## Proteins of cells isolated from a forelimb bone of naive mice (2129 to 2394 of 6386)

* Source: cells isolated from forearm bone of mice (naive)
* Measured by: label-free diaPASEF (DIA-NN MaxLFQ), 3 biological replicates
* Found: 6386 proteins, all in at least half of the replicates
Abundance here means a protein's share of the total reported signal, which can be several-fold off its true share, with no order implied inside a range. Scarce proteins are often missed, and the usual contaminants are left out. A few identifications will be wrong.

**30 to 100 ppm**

| gene | accession | protein name |
| --- | --- | --- |
| Acot9 | Q9R0X4 | Acyl-coenzyme A thioesterase 9, mitochondrial |
| Acp2 | P24638 | Lysosomal acid phosphatase |
| Acsf2 | Q8VCW8 | Medium-chain acyl-CoA ligase ACSF2, mitochondrial |
| Agps | Q8C0I1 | Alkyldihydroxyacetonephosphate synthase, peroxisomal |
| Aldh3a2 | P47740 | Aldehyde dehydrogenase family 3 member A2 |
| Ankfy1 | Q810B6 | Rabankyrin-5 |
| Arhgap29 | Q8CGF1 | Rho GTPase-activating protein 29 |
| Arid1a | A2BH40 | AT-rich interactive domain-containing protein 1A |
| Arl3 | Q9WUL7 | ADP-ribosylation factor-like protein 3 |
| Arpc1a | Q9R0Q6 | Actin-related protein 2/3 complex subunit 1A |
| Arr3 | Q9EQP6 | Arrestin-C |
| Arrb1 | Q8BWG8 | Beta-arrestin-1 |
| As3mt | Q91WU5 | Arsenite methyltransferase |
| Asap1 | Q9QWY8 | Arf-GAP with SH3 domain, ANK repeat and PH domain-containing protein 1 |
| Asb6 | Q91ZU1 | Ankyrin repeat and SOCS box protein 6 |
| Atad1 | Q9D5T0 | Outer mitochondrial transmembrane helix translocase |
| Atg7 | Q9D906 | Ubiquitin-like modifier-activating enzyme ATG7 |
| Atl3 | Q91YH5 | Atlastin-3 |
| Atp6v1h | Q8BVE3 | V-type proton ATPase subunit H |
| B4galt5 | Q9JMK0 | Beta-1,4-galactosyltransferase 5 |
| Bnip1 | Q6QD59 | Vesicle transport protein SEC20 |
| Bphl | Q8R164 | Serine hydrolase BPHL |
| Bpifb1 | Q61114 | BPI fold-containing family B member 1 |
| Brd3 | Q8K2F0 | Bromodomain-containing protein 3 |
| Brd4 | Q9ESU6 | Bromodomain-containing protein 4 |
| Brk1 | Q91VR8 | Protein BRICK1 |
| Card9 | A2AIV8 | Caspase recruitment domain-containing protein 9 |
| Cars1 | Q9ER72 | Cysteine--tRNA ligase, cytoplasmic |
| Cbx1 | P83917 | Chromobox protein homolog 1 |
| Ccs | Q9WU84 | Copper chaperone for superoxide dismutase |
| Cd2ap | Q9JLQ0 | CD2-associated protein |
| Cd48 | P18181 | CD48 antigen |
| Cdc42bpg | Q80UW5 | Serine/threonine-protein kinase MRCK gamma |
| Cdkn1b | P46414 | Cyclin-dependent kinase inhibitor 1B |
| Cebpe | Q6PZD9 | CCAAT/enhancer-binding protein epsilon |
| Cenpe | Q6RT24 | Centromere-associated protein E |
| Cep55 | Q8BT07 | Centrosomal protein of 55 kDa |
| Chmp1b1/Chmp1b2 | Q99LU0 | Charged multivesicular body protein 1B1 |
| Chmp3 | Q9CQ10 | Charged multivesicular body protein 3 |
| Chp1 | P61022 | Calcineurin B homologous protein 1 |
| Ciapin1 | Q8WTY4 | Anamorsin |
| Cit | P49025 | Citron Rho-interacting kinase |
| Ckap5 | A2AGT5 | Cytoskeleton-associated protein 5 |
| Cnpy4 | Q8BQ47 | Protein canopy homolog 4 |
| Commd2 | Q8BXC6 | COMM domain-containing protein 2 |
| Coq9 | Q8K1Z0 | Ubiquinone biosynthesis protein COQ9, mitochondrial |
| Cpsf3 | Q9QXK7 | Cleavage and polyadenylation specificity factor subunit 3 |
| Cpt2 | P52825 | Carnitine O-palmitoyltransferase 2, mitochondrial |
| Cr1l | Q64735 | Complement component receptor 1-like protein |
| Creld2 | Q9CYA0 | Protein disulfide isomerase Creld2 |
| Crispld2 | Q8BZQ2 | Cysteine-rich secretory protein LCCL domain-containing 2 |
| Cryab | P23927 | Alpha-crystallin B chain |
| Cryl1 | Q99KP3 | Lambda-crystallin homolog |
| Csf2ra | Q00941 | Granulocyte-macrophage colony-stimulating factor receptor subunit alpha |
| Ctbs | Q8R242 | Di-N-acetylchitobiase |
| Ctcf | Q61164 | Transcriptional repressor CTCF |
| Ctnnbl1 | Q9CWL8 | Beta-catenin-like protein 1 |
| D8Ertd738e | Q8R1F0 | Leydig cell tumor 10 kDa protein homolog |
| Ddx23 | D3Z0M9 | RNA helicase |
| Ddx3y/Ddx3x | Q62095 | ATP-dependent RNA helicase DDX3Y |
| Ddx42 | Q810A7 | ATP-dependent RNA helicase DDX42 |
| Dhrs7 | Q9CXR1 | Dehydrogenase/reductase SDR family member 7 |
| Dnah12 | Q3V0Q1 | Dynein axonemal heavy chain 12 |
| Dnajc16 | Q80TN4 | DnaJ homolog subfamily C member 16 |
| Dnajc2 | P54103 | DnaJ homolog subfamily C member 2 |
| Dnajc3 | Q91YW3 | DnaJ homolog subfamily C member 3 |
| Dnm1 | P39053 | Dynamin-1 |
| Dpf2 | Q61103 | Zinc finger protein ubi-d4 |
| Dpm1 | O70152 | Dolichol-phosphate mannosyltransferase subunit 1 |
| Dscam | Q9ERC8 | Cell adhesion molecule DSCAM |
| Efl1 | Q8C0D5 | Elongation factor-like GTPase 1 |
| Eif5b | Q05D44 | Eukaryotic translation initiation factor 5B |
| Elmo1 | Q8BPU7 | Engulfment and cell motility protein 1 |
| Eml4 | Q3UMY5 | Echinoderm microtubule-associated protein-like 4 |
| Epn1 | Q80VP1 | Epsin-1 |
| F13b | Q07968 | Coagulation factor XIII B chain |
| Fdps | Q920E5 | Farnesyl pyrophosphate synthase |
| Fis1 | Q9CQ92 | Mitochondrial fission 1 protein |
| Flii | Q9JJ28 | Protein flightless-1 homolog |
| Fmo5 | P97872 | Flavin-containing monooxygenase 5 |
| Fxn | O35943 | Frataxin, mitochondrial |
| G3bp2 | P97379 | Ras GTPase-activating protein-binding protein 2 |
| Gak | Q99KY4 | Cyclin-G-associated kinase |
| Gid8 | Q9D7M1 | Glucose-induced degradation protein 8 homolog |
| Glrx5 | Q80Y14 | Glutaredoxin-related protein 5, mitochondrial |
| Gns | Q8BFR4 | N-acetylglucosamine-6-sulfatase |
| Gon4l | Q9DB00 | GON-4-like protein |
| Gp5 | O08742 | Platelet glycoprotein V |
| Gpd1 | P13707 | Glycerol-3-phosphate dehydrogenase [NAD(+)], cytoplasmic |
| Grm5 | Q3UVX5 | Metabotropic glutamate receptor 5 |
| Gss | P51855 | Glutathione synthetase |
| Hck | P08103 | Tyrosine-protein kinase HCK |
| Hdgfl2 | Q3UMU9 | Hepatoma-derived growth factor-related protein 2 |
| Hgs | Q99LI8 | Hepatocyte growth factor-regulated tyrosine kinase substrate |
| Hibch | Q8QZS1 | 3-hydroxyisobutyryl-CoA hydrolase, mitochondrial |
| Hnrnph2 | P70333 | Heterogeneous nuclear ribonucleoprotein H2 |
| Hpf1 | Q8CFE2 | Histone PARylation factor 1 |
| Htra2 | Q9JIY5 | Serine protease HTRA2, mitochondrial |
| Impa2 | Q91UZ5 | Inositol monophosphatase 2 |
| Ino80b | Q99PT3 | INO80 complex subunit B |
| Inpp1 | P49442 | Inositol polyphosphate 1-phosphatase |
| Ipo9 | Q91YE6 | Importin-9 |
| Itga4 | Q00651 | Integrin alpha-4 |
| Itsn2 | Q9Z0R6 | Intersectin-2 |
| Kif21a | Q9QXL2 | Kinesin-like protein KIF21A |
| Kmt2d | Q6PDK2 | Histone-lysine N-methyltransferase 2D |
| Kpna2 | P52293 | Importin subunit alpha-1 |
| Lamtor1 | Q9CQ22 | Ragulator complex protein LAMTOR1 |
| Lbp | Q61805 | Lipopolysaccharide-binding protein |
| Letm1 | Q9Z2I0 | Mitochondrial proton/calcium exchanger protein |
| Lpcat2 | Q8BYI6 | Lysophosphatidylcholine acyltransferase 2 |
| Lrp1 | Q91ZX7 | Prolow-density lipoprotein receptor-related protein 1 |
| Map2k3 | O09110 | Dual specificity mitogen-activated protein kinase kinase 3 |
| Marcks | P26645 | Myristoylated alanine-rich C-kinase substrate |
| Mecr | Q9DCS3 | Enoyl-[acyl-carrier-protein] reductase, mitochondrial |
| Mia2 | Q91ZV0 | Melanoma inhibitory activity protein 2 |
| Micos13 | Q8R404 | MICOS complex subunit MIC13 |
| Msh6 | P54276 | DNA mismatch repair protein Msh6 |
| Mtmr2 | Q9Z2D1 | Phosphatidylinositol-3,5-bisphosphate 3-phosphatase MTMR2 |
| Mybpc2 | Q5XKE0 | Myosin-binding protein C, fast-type |
| Mydgf | Q9CPT4 | Myeloid-derived growth factor |
| Ncam1 | P13595 | Neural cell adhesion molecule 1 |
| Ncaph | Q8C156 | Condensin complex subunit 2 |
| Nceh1 | Q8BLF1 | Neutral cholesterol ester hydrolase 1 |
| Ndufa6 | Q9CQZ5 | NADH dehydrogenase [ubiquinone] 1 alpha subcomplex subunit 6 |
| Ndufa9 | Q9DC69 | NADH dehydrogenase [ubiquinone] 1 alpha subcomplex subunit 9, mitochondrial |
| Nedd4l | Q8CFI0 | E3 ubiquitin-protein ligase NEDD4-like |
| Nefh | P19246 | Neurofilament heavy polypeptide |
| Nipsnap2 | O55126 | Protein NipSnap homolog 2 |
| Nmes1 | Q810Q5 | Normal mucosa of esophagus-specific gene 1 protein |
| Nomo1 | Q6GQT9 | BOS complex subunit NOMO1 |
| Nop2 | Q922K7 | 28S rRNA (cytosine-C(5))-methyltransferase |
| Nop58 | Q6DFW4 | Nucleolar protein 58 |
| Nsd1 | O88491 | Histone-lysine N-methyltransferase, H3 lysine-36 specific |
| Nudt3 | Q9JI46 | Diphosphoinositol polyphosphate phosphohydrolase 1 |
| Nup133 | Q8R0G9 | Nuclear pore complex protein Nup133 |
| Nup43 | P59235 | Nucleoporin Nup43 |
| Nup58 | Q8R332 | Nucleoporin p58/p45 |
| Ociad1 | Q9CRD0 | OCIA domain-containing protein 1 |
| Ogfr | Q99PG2 | Opioid growth factor receptor |
| Olfm4 | Q3UZZ4 | Olfactomedin-4 |
| Osbp | Q3B7Z2 | Oxysterol-binding protein 1 |
| Paip1 | Q8VE62 | Polyadenylate-binding protein-interacting protein 1 |
| Pcca | Q91ZA3 | Propionyl-CoA carboxylase alpha chain, mitochondrial |
| Pcnt | P48725 | Pericentrin |
| Pcyox1 | Q9CQF9 | Prenylcysteine oxidase 1 |
| Pcyt1a | P49586 | Choline-phosphate cytidylyltransferase A |
| Pdcl3 | Q8BVF2 | Phosducin-like protein 3 |
| Pdlim7 | Q3TJD7 | PDZ and LIM domain protein 7 |
| Pdzd8 | B9EJ80 | PDZ domain-containing protein 8 |
| Pepd | Q11136 | Xaa-Pro dipeptidase |
| Pfdn5 | Q9WU28 | Prefoldin subunit 5 |
| Pfkfb4 | Q6DTY7 | 6-phosphofructo-2-kinase/fructose-2,6-bisphosphatase 4 |
| Pfkl | P12382 | ATP-dependent 6-phosphofructokinase, liver type |
| Phf3 | B2RQG2 | PHD finger protein 3 |
| Pi4ka | E9Q3L2 | Phosphatidylinositol 4-kinase alpha |
| Plaa | P27612 | Phospholipase A-2-activating protein |
| Plch1 | Q4KWH5 | 1-phosphatidylinositol 4,5-bisphosphate phosphodiesterase eta-1 |
| Pmf1 | Q9CPV5 | Polyamine-modulated factor 1 |
| Polr2i | P60898 | DNA-directed RNA polymerase II subunit RPB9 |
| Pon2 | Q62086 | Serum paraoxonase/arylesterase 2 |
| Ppat | Q8CIH9 | Amidophosphoribosyltransferase |
| Ppp1cc | P63087 | Serine/threonine-protein phosphatase PP1-gamma catalytic subunit |
| Ppp6c | Q9CQR6 | Serine/threonine-protein phosphatase 6 catalytic subunit |
| Prkaa1 | Q5EG47 | 5'-AMP-activated protein kinase catalytic subunit alpha-1 |
| Prorsd1 | Q9D820 | Prolyl-tRNA synthetase associated domain-containing protein 1 |
| Prpf3 | Q922U1 | U4/U6 small nuclear ribonucleoprotein Prp3 |
| Prpf40a | Q9R1C7 | Pre-mRNA-processing factor 40 homolog A |
| Prxl2a | Q9CYH2 | Peroxiredoxin-like 2A |
| Psmb9 | P28076 | Proteasome subunit beta type-9 |
| Psmd4 | O35226 | 26S proteasome non-ATPase regulatory subunit 4 |
| Psph | Q99LS3 | Phosphoserine phosphatase |
| Pts | Q9R1Z7 | 6-pyruvoyl tetrahydrobiopterin synthase |
| Pura | P42669 | Transcriptional activator protein Pur-alpha |
| Purb | O35295 | Transcriptional regulator protein Pur-beta |
| Pxn | Q8VI36 | Paxillin |
| Pycr3 | Q9DCC4 | Pyrroline-5-carboxylate reductase 3 |
| QNG1 | G3X8U3 | Queuosine 5'-phosphate N-glycosylase/hydrolase |
| Qsox1 | Q8BND5 | Sulfhydryl oxidase 1 |
| Rab1b | Q9D1G1 | Ras-related protein Rab-1B |
| Rabif | Q91X96 | Guanine nucleotide exchange factor MSS4 |
| Rad21 | Q61550 | Double-strand-break repair protein rad21 homolog |
| Rad23a | P54726 | UV excision repair protein RAD23 homolog A |
| Ralb | Q9JIW9 | Ras-related protein Ral-B |
| Ralgapa2 | A3KGS3 | Ral GTPase-activating protein subunit alpha-2 |
| Ramac | Q9CQY2 | RNA guanine-N7 methyltransferase activating subunit |
| Rasl10b | Q5SSG5 | Ras-like protein family member 10B |
| Raver1 | Q9CW46 | Ribonucleoprotein PTB-binding 1 |
| Rb1cc1 | Q9ESK9 | RB1-inducible coiled-coil protein 1 |
| Rexo2 | Q9D8S4 | Oligoribonuclease, mitochondrial |
| Ribc2 | Q9D4Q1 | RIB43A-like with coiled-coils protein 2 |
| Ric8b | Q80XE1 | Chaperone Ric-8B |
| Ripk3 | Q9QZL0 | Receptor-interacting serine/threonine-protein kinase 3 |
| Rnmt | Q9D0L8 | mRNA cap guanine-N(7) methyltransferase |
| Rpa2 | Q62193 | Replication protein A 32 kDa subunit |
| Rpl32 | P62911 | Large ribosomal subunit protein eL32 |
| Rps27l | Q6ZWY3 | Small ribosomal subunit protein eS27-like |
| Rps6ka1 | P18653 | Ribosomal protein S6 kinase alpha-1 |
| Rps6ka3 | P18654 | Ribosomal protein S6 kinase alpha-3 |
| Rps6ka5 | Q8C050 | Ribosomal protein S6 kinase alpha-5 |
| Rsl1d1 | Q8BVY0 | Ribosomal L1 domain-containing protein 1 |
| Samm50 | Q8BGH2 | Sorting and assembly machinery component 50 homolog |
| Samsn1 | P57725 | SAM domain-containing protein SAMSN-1 |
| Sec11c | Q9D8V7 | Signal peptidase complex catalytic subunit SEC11C |
| Serpinb6 | Q60854 | Serpin B6 |
| Sin3a | Q60520 | Paired amphipathic helix protein Sin3a |
| Sipa1 | P46062 | Signal-induced proliferation-associated protein 1 |
| Slc16a1 | P53986 | Monocarboxylate transporter 1 |
| Slc25a20 | Q9Z2Z6 | Mitochondrial carnitine/acylcarnitine carrier protein |
| Slc44a2 | Q8BY89 | Choline transporter-like protein 2 |
| Snap29 | Q9ERB0 | Synaptosomal-associated protein 29 |
| Snrpc | Q62241 | U1 small nuclear ribonucleoprotein C |
| Snx6 | Q6P8X1 | Sorting nexin-6 |
| Spag1 | Q80ZX8 | Sperm-associated antigen 1 |
| Spcs1 | Q9D958 | Signal peptidase complex subunit 1 |
| Sqor | Q9R112 | Sulfide:quinone oxidoreductase, mitochondrial |
| Srl | Q7TQ48 | Sarcalumenin |
| Srrm1 | Q52KI8 | Serine/arginine repetitive matrix protein 1 |
| Srsf9 | Q9D0B0 | Serine/arginine-rich splicing factor 9 |
| Ssbp1 | Q9CYR0 | Single-stranded DNA-binding protein, mitochondrial |
| Stk3/Stk4 | Q9JI10 | Serine/threonine-protein kinase 3 |
| Strn4 | P58404 | Striatin-4 |
| Stx11 | Q9D3G5 | Syntaxin-11 |
| Stx8 | O88983 | Syntaxin-8 |
| Suox | Q8R086 | Sulfite oxidase, mitochondrial |
| Supt16h | Q920B9 | FACT complex subunit SPT16 |
| Syk | P48025 | Tyrosine-protein kinase SYK |
| Syne2 | Q6ZWQ0 | Nesprin-2 |
| Syngap1 | F6SEU4 | Ras/Rap GTPase-activating protein SynGAP |
| Tacc1 | Q6Y685 | Transforming acidic coiled-coil-containing protein 1 |
| Tap2 | P36371 | Antigen peptide transporter 2 |
| Tbk1 | Q9WUN2 | Serine/threonine-protein kinase TBK1 |
| Tcof1 | O08784 | Treacle protein |
| Tent4b | Q68ED3 | Terminal nucleotidyltransferase 4B |
| Thop1 | Q8C1A5 | Thimet oligopeptidase |
| Timm8b | P62077 | Mitochondrial import inner membrane translocase subunit Tim8 B |
| Tmcc2 | Q80W04 | Transmembrane and coiled-coil domains protein 2 |
| Tmed4 | Q8R1V4 | Transmembrane emp24 domain-containing protein 4 |
| Tmx1 | Q8VBT0 | Thioredoxin-related transmembrane protein 1 |
| Tnfaip8l2 | Q9D8Y7 | Tumor necrosis factor alpha-induced protein 8-like protein 2 |
| Tnpo3 | Q6P2B1 | Transportin-3 |
| Tsc22d4 | Q9EQN3 | TSC22 domain family protein 4 |
| Tsr2 | Q8C8T8 | Pre-rRNA-processing protein TSR2 homolog |
| Tst | P52196 | Thiosulfate sulfurtransferase |
| Tubg1/Tubg2 | P83887 | Tubulin gamma-1 chain |
| Txndc11 | Q8K2W3 | Thioredoxin domain-containing protein 11 |
| Ube2z | Q3UE37 | Ubiquitin-conjugating enzyme E2 Z |
| Ubqln2 | Q9QZM0 | Ubiquilin-2 |
| Ubr2 | Q6WKZ8 | E3 ubiquitin-protein ligase UBR2 |
| Ubxn7 | Q6P5G6 | UBX domain-containing protein 7 |
| Ufc1 | Q9CR09 | Ubiquitin-fold modifier-conjugating enzyme 1 |
| Ugt1a9/Ugt1a1/Ugt1a7 | Q62452 | UDP-glucuronosyltransferase 1A9 |
| Ulk2 | Q9QY01 | Serine/threonine-protein kinase ULK2 |
| Usp4 | P35123 | Ubiquitin carboxyl-terminal hydrolase 4 |
| Vcam1 | P29533 | Vascular cell adhesion protein 1 |
| Vps25 | Q9CQ80 | Vacuolar protein-sorting-associated protein 25 |
| Vps26b | Q8C0E2 | Vacuolar protein sorting-associated protein 26B |
| Vps4a | Q8VEJ9 | Vacuolar protein sorting-associated protein 4A |
| Wbp11 | Q923D5 | WW domain-binding protein 11 |
| Wbp2 | P97765 | WW domain-binding protein 2 |
| Wdhd1 | P59328 | WD repeat and HMG-box DNA-binding protein 1 |
| Wnk3 | Q80XP9 | Serine/threonine-protein kinase WNK3 |
| Ykt6 | Q9CQW1 | Synaptobrevin homolog YKT6 |
| Ythdc1 | E9Q5K9 | YTH domain-containing protein 1 |
| Yy1 | Q00899 | Transcriptional repressor protein YY1 |
| Zc3hav1 | Q3UPF5 | Zinc finger CCCH-type antiviral protein 1 |